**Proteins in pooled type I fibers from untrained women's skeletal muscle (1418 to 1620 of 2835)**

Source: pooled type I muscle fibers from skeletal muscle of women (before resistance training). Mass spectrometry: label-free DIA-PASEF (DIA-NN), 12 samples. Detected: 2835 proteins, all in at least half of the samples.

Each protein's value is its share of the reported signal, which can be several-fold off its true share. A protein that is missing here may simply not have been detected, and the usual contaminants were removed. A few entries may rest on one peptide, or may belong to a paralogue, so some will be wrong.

gene	accession	protein	share (ppm)	found in
MOB4	Q9Y3A3	MOB-like protein phocein	48	11/12
HSD17B8	Q92506	(3R)-3-hydroxyacyl-CoA dehydrogenase	48	12/12
NLN	Q9BYT8	Neurolysin, mitochondrial	48	12/12
PA2G4	Q9UQ80	Proliferation-associated protein 2G4	48	12/12
STXBP3	O00186	Syntaxin-binding protein 3	48	12/12
MTM1	Q13496	Myotubularin	48	12/12
EMD	P50402	Emerin	48	12/12
PLIN2	Q99541	Perilipin-2	47	12/12
RO60	P10155	RNA-binding protein RO60	47	12/12
NAPRT	Q6XQN6	Nicotinate phosphoribosyltransferase	47	12/12
H1-0	P07305	Histone H1.0	47	12/12
PSMD1	Q99460	26S proteasome non-ATPase regulatory subunit 1	47	12/12
BPGM	P07738	Bisphosphoglycerate mutase	47	12/12
DCTN4	Q9UJW0	Dynactin subunit 4	47	11/12
NEK7	Q8TDX7	Serine/threonine-protein kinase Nek7	47	12/12
CMC2	Q9NRP2	COX assembly mitochondrial protein 2 homolog	47	12/12
ILK	Q13418	Scaffold protein ILK	47	12/12
SCRN3	Q0VDG4	Secernin-3	47	12/12
SERBP1	Q8NC51	SERPINE1 mRNA-binding protein 1	47	12/12
TLN2	Q9Y4G6	Talin-2	47	12/12
DARS1	P14868	Aspartate--tRNA ligase, cytoplasmic	47	12/12
SCCPDH	Q8NBX0	Saccharopine dehydrogenase-like oxidoreductase	47	12/12
RSU1	Q15404	Ras suppressor protein 1	47	12/12
TATDN1	Q6P1N9	Deoxyribonuclease TATDN1	47	12/12
BRCC3	P46736	Lys-63-specific deubiquitinase BRCC36	47	11/12
PTPN11	Q06124	Tyrosine-protein phosphatase non-receptor type 11	46	12/12
LAMA4	Q16363	Laminin subunit alpha-4	46	12/12
CHP1	Q99653	Calcineurin B homologous protein 1	46	12/12
ITIH2	P19823	Inter-alpha-trypsin inhibitor heavy chain H2	46	12/12
FUS	P35637	RNA-binding protein FUS	46	11/12
ATP1B4	Q9UN42	Protein ATP1B4	46	12/12
ABCE1	P61221	ATP-binding cassette sub-family E member 1	46	12/12
UQCC1	Q9NVA1	Ubiquinol-cytochrome c reductase complex assembly factor 1	46	12/12
FARSA	Q9Y285	Phenylalanine--tRNA ligase alpha subunit	46	12/12
SGCD	Q92629	Delta-sarcoglycan	46	12/12
PSMC1	P62191	26S proteasome regulatory subunit 4	46	12/12
MME	P08473	Neprilysin	46	12/12
ANP32E	Q9BTT0	Acidic leucine-rich nuclear phosphoprotein 32 family member E	46	12/12
SIRT3	Q9NTG7	NAD-dependent protein deacetylase sirtuin-3, mitochondrial	46	12/12
CTSG	P08311	Cathepsin G	46	11/12
GNPDA1	P46926	Glucosamine-6-phosphate deaminase 1	46	12/12
TMED7	Q9Y3B3	Transmembrane emp24 domain-containing protein 7	46	12/12
TDRD7	Q8NHU6	Tudor domain-containing protein 7	45	12/12
PFDN1	O60925	Prefoldin subunit 1	45	12/12
MTX1	Q13505	Metaxin-1	45	12/12
DNAJA3	Q96EY1	DnaJ homolog subfamily A member 3, mitochondrial	45	12/12
METAP2	P50579	Methionine aminopeptidase 2	45	12/12
MRPS22	P82650	Small ribosomal subunit protein mS22	45	12/12
HAX1	O00165	HCLS1-associated protein X-1	45	12/12
RAD23B	P54727	UV excision repair protein RAD23 homolog B	45	12/12
EML2	O95834	Echinoderm microtubule-associated protein-like 2	45	12/12
VWA8	A3KMH1	von Willebrand factor A domain-containing protein 8	45	12/12
CBR4	Q8N4T8	3-oxoacyl-[acyl-carrier-protein] reductase	45	12/12
H2BC20P	Q6DN03	Putative histone H2B type 2-C	45	11/12
WDR77	Q9BQA1	Methylosome protein WDR77	45	12/12
SEPTIN2	Q15019	Septin-2	45	12/12
ERAP1	Q9NZ08	Endoplasmic reticulum aminopeptidase 1	45	12/12
TXNRD2	Q9NNW7	Thioredoxin reductase 2, mitochondrial	45	11/12
GART	P22102	Trifunctional purine biosynthetic protein adenosine-3	45	12/12
NFU1	Q9UMS0	NFU1 iron-sulfur cluster scaffold homolog, mitochondrial	44	12/12
CLTB	P09497	Clathrin light chain B	44	11/12
MYCBP	Q99417	c-Myc-binding protein	44	11/12
SLC2A4	P14672	Solute carrier family 2, facilitated glucose transporter member 4	44	12/12
ERP44	Q9BS26	Endoplasmic reticulum resident protein 44	44	12/12
CRIP2	P52943	Cysteine-rich protein 2	44	12/12
CST3	P01034	Cystatin-C	44	9/12
LACTB2	Q53H82	Endoribonuclease LACTB2	44	12/12
RPL15	P61313	Large ribosomal subunit protein eL15	44	12/12
SERPINF1	P36955	Pigment epithelium-derived factor	44	11/12
FAM185A	Q8N0U4	Protein FAM185A	44	12/12
TIPRL	O75663	TIP41-like protein	44	12/12
KTN1	Q86UP2	Kinectin	44	12/12
SGTA	O43765	Small glutamine-rich tetratricopeptide repeat-containing protein alpha	44	12/12
DHRS7B	Q6IAN0	Dehydrogenase/reductase SDR family member 7B	44	12/12
NHLRC2	Q8NBF2	NHL repeat-containing protein 2	44	12/12
PKIA	P61925	cAMP-dependent protein kinase inhibitor alpha	44	12/12
PCYT1A	P49585	Choline-phosphate cytidylyltransferase A	44	12/12
ATP6V1G1	O75348	V-type proton ATPase subunit G 1	44	12/12
OSBPL1A	Q9BXW6	Oxysterol-binding protein-related protein 1	44	12/12
TFRC	P02786	Transferrin receptor protein 1	43	12/12
SESN1	Q9Y6P5	Sestrin-1	43	12/12
GMPPB	Q9Y5P6	Mannose-1-phosphate guanylyltransferase catalytic subunit beta	43	12/12
SNRPE	P62304	Small nuclear ribonucleoprotein E	43	11/12
ELAVL1	Q15717	ELAV-like protein 1	43	12/12
PPP2CA	P67775	Serine/threonine-protein phosphatase 2A catalytic subunit alpha isoform	43	11/12
BAG6	P46379	Large proline-rich protein BAG6	43	12/12
TRMT10C	Q7L0Y3	tRNA methyltransferase 10 homolog C	43	12/12
RPL12	P30050	Large ribosomal subunit protein uL11	43	11/12
SMS	P52788	Spermine synthase	43	12/12
LNPK	Q9C0E8	Endoplasmic reticulum junction formation protein lunapark	43	12/12
RBBP7	Q16576	Histone-binding protein RBBP7	43	12/12
PRKAG1	P54619	5'-AMP-activated protein kinase subunit gamma-1	43	12/12
ARL1	P40616	ADP-ribosylation factor-like protein 1	43	11/12
ABHD10	Q9NUJ1	Palmitoyl-protein thioesterase ABHD10, mitochondrial	43	12/12
PPID	Q08752	Peptidyl-prolyl cis-trans isomerase D	43	12/12
PFDN5	Q99471	Prefoldin subunit 5	43	12/12
IL18	Q14116	Interleukin-18	43	12/12
IMPA2	O14732	Inositol monophosphatase 2	43	12/12
CYFIP1	Q7L576	Cytoplasmic FMR1-interacting protein 1	42	12/12
ABHD11	Q8NFV4	sn-1-specific diacylglycerol lipase ABHD11	42	12/12
DDX19B	Q9UMR2	ATP-dependent RNA helicase DDX19B	42	12/12
BAG2	O95816	BAG family molecular chaperone regulator 2	42	12/12
AP1B1	Q10567	AP-1 complex subunit beta-1	42	11/12
JPH1	Q9HDC5	Junctophilin-1	42	12/12
ADK	P55263	Adenosine kinase	42	12/12
ECHDC1	Q9NTX5	Ethylmalonyl-CoA decarboxylase	42	12/12
MOCS2	O96007	Molybdopterin synthase catalytic subunit	42	12/12
CLPB	Q9H078	Mitochondrial disaggregase	42	12/12
DCTN1	Q14203	Dynactin subunit 1	42	12/12
SFPQ	P23246	Splicing factor, proline- and glutamine-rich	42	12/12
NANS	Q9NR45	N-acetylneuraminate-9-phosphate synthase	42	12/12
CELF1	Q92879	CUGBP Elav-like family member 1	42	11/12
NES	P48681	Nestin	42	12/12
CREG1	O75629	Protein CREG1	42	11/12
HLA-A	P04439	HLA class I histocompatibility antigen, A alpha chain	42	12/12
LIMCH1	Q9UPQ0	LIM and calponin homology domains-containing protein 1	42	12/12
PAK2	Q13177	Serine/threonine-protein kinase PAK 2	41	12/12
MAGT1	Q9H0U3	Dolichyl-diphosphooligosaccharide--protein glycosyltransferase subunit MAGT1	41	10/12
VPS29	Q9UBQ0	Vacuolar protein sorting-associated protein 29	41	12/12
CARM1	Q86X55	Histone-arginine methyltransferase CARM1	41	12/12
MAP2K4	P45985	Dual specificity mitogen-activated protein kinase kinase 4	41	12/12
EDF1	O60869	Endothelial differentiation-related factor 1	41	12/12
SPG7	Q9UQ90	Mitochondrial inner membrane m-AAA protease component paraplegin	41	12/12
PPP1R9B	Q96SB3	Neurabin-2	41	9/12
CENPV	Q7Z7K6	Centromere protein V	41	12/12
COPZ1	P61923	Coatomer subunit zeta-1	41	10/12
VPS35	Q96QK1	Vacuolar protein sorting-associated protein 35	41	12/12
PYURF	Q96I23	Protein preY, mitochondrial	41	11/12
AS3MT	Q9HBK9	Arsenite methyltransferase	41	12/12
NT5DC1	Q5TFE4	5'-nucleotidase domain-containing protein 1	41	12/12
SUN1	O94901	SUN domain-containing protein 1	41	12/12
DDX6	P26196	Probable ATP-dependent RNA helicase DDX6	41	11/12
BCAM	P50895	Basal cell adhesion molecule	41	12/12
ACSS2	Q9NR19	Acetyl-coenzyme A synthetase, cytoplasmic	41	12/12
YWHAQ	P27348	14-3-3 protein theta	41	12/12
YWHAH	Q04917	14-3-3 protein eta	41	12/12
CASP3	P42574	Caspase-3	41	10/12
UBA3	Q8TBC4	NEDD8-activating enzyme E1 catalytic subunit	41	12/12
SRSF4	Q08170	Serine/arginine-rich splicing factor 4	41	11/12
MRPS27	Q92552	Small ribosomal subunit protein mS27	40	12/12
S100A16	Q96FQ6	Protein S100-A16	40	12/12
S100A11	P31949	Protein S100-A11	40	12/12
GAA	P10253	Lysosomal alpha-glucosidase	40	11/12
MFAP5	Q13361	Microfibrillar-associated protein 5	40	12/12
PRMT5	O14744	Protein arginine N-methyltransferase 5	40	12/12
ARMC1	Q9NVT9	Armadillo repeat-containing protein 1	40	12/12
MOGS	Q13724	Mannosyl-oligosaccharide glucosidase	40	12/12
TNXB	P22105	Tenascin-X	40	12/12
GALM	Q96C23	Galactose mutarotase	40	11/12
OSBP	P22059	Oxysterol-binding protein 1	40	12/12
GPT2	Q8TD30	Alanine aminotransferase 2	40	12/12
STOML2	Q9UJZ1	Stomatin-like protein 2, mitochondrial	39	12/12
PTPN23	Q9H3S7	Tyrosine-protein phosphatase non-receptor type 23	39	10/12
RNF123	Q5XPI4	E3 ubiquitin-protein ligase RNF123	39	12/12
MARS1	P56192	Methionine--tRNA ligase, cytoplasmic	39	11/12
INTU	Q9ULD6	Protein inturned	39	10/12
SNX5	Q9Y5X3	Sorting nexin-5	39	12/12
PPP2R5A	Q15172	Serine/threonine-protein phosphatase 2A 56 kDa regulatory subunit alpha isoform	39	12/12
PACSIN2	Q9UNF0	Protein kinase C and casein kinase substrate in neurons protein 2	39	12/12
MRPS28	Q9Y2Q9	Small ribosomal subunit protein bS1m	39	12/12
IGHG4	P01861	Immunoglobulin heavy constant gamma 4	39	11/12
EIF3B	P55884	Eukaryotic translation initiation factor 3 subunit B	39	12/12
GPX3	P22352	Glutathione peroxidase 3	39	12/12
EIF2B5	Q13144	Translation initiation factor eIF2B subunit epsilon	39	12/12
NUDT19	A8MXV4	Acyl-coenzyme A diphosphatase NUDT19	39	12/12
DNAJA4	Q8WW22	DnaJ homolog subfamily A member 4	39	12/12
RPL14	P50914	Large ribosomal subunit protein eL14	39	11/12
GLRX	P35754	Glutaredoxin-1	39	12/12
RPL26L1	Q9UNX3	Ribosomal protein uL24-like	38	12/12
FKBP4	Q02790	Peptidyl-prolyl cis-trans isomerase FKBP4	38	12/12
CFB	P00751	Complement factor B	38	12/12
C9	P02748	Complement component C9	38	11/12
NCLN	Q969V3	BOS complex subunit NCLN	38	12/12
EML1	O00423	Echinoderm microtubule-associated protein-like 1	38	12/12
THNSL1	Q8IYQ7	Threonine synthase-like 1	38	12/12
GFER	P55789	FAD-linked sulfhydryl oxidase ALR	38	12/12
CHCHD10	Q8WYQ3	Coiled-coil-helix-coiled-coil-helix domain-containing protein 10, mitochondrial	38	8/12
CCT6A	P40227	T-complex protein 1 subunit zeta	38	12/12
SSR4	P51571	Translocon-associated protein subunit delta	38	12/12
NOS1	P29475	Nitric oxide synthase 1	38	12/12
UFM1	P61960	Ubiquitin-fold modifier 1	38	12/12
VPS36	Q86VN1	Vacuolar protein-sorting-associated protein 36	38	12/12
CDC37	Q16543	Hsp90 co-chaperone Cdc37	38	12/12
CYGB	Q8WWM9	Cytoglobin	38	12/12
GLTP	Q9NZD2	Glycolipid transfer protein	38	12/12
PET117	Q6UWS5	Protein PET117 homolog, mitochondrial	38	11/12
GDPD1	Q8N9F7	Lysophospholipase D GDPD1	38	9/12
LPP	Q93052	Lipoma-preferred partner	38	12/12
RCN2	Q14257	Reticulocalbin-2	38	12/12
EHBP1L1	Q8N3D4	EH domain-binding protein 1-like protein 1	38	12/12
DYNC1LI1	Q9Y6G9	Cytoplasmic dynein 1 light intermediate chain 1	38	12/12
NPLOC4	Q8TAT6	Nuclear protein localization protein 4 homolog	38	12/12
PRPSAP2	O60256	Phosphoribosyl pyrophosphate synthase-associated protein 2	37	12/12
DDX19A	Q9NUU7	ATP-dependent RNA helicase DDX19A	37	12/12
RWDD1	Q9H446	RWD domain-containing protein 1	37	12/12
MRPS17	Q9Y2R5	Small ribosomal subunit protein uS17m	37	12/12
LPIN1	Q14693	Phosphatidate phosphatase LPIN1	37	12/12
OVCA2	Q8WZ82	Esterase OVCA2	37	12/12
FAM136A	Q96C01	Protein FAM136A	37	12/12
NUDCD2	Q8WVJ2	NudC domain-containing protein 2	37	11/12
DCAF8	Q5TAQ9	DDB1- and CUL4-associated factor 8	37	12/12
USP9X	Q93008	Ubiquitin carboxyl-terminal hydrolase 9X	37	12/12
SLC2A1	P11166	Solute carrier family 2, facilitated glucose transporter member 1	37	11/12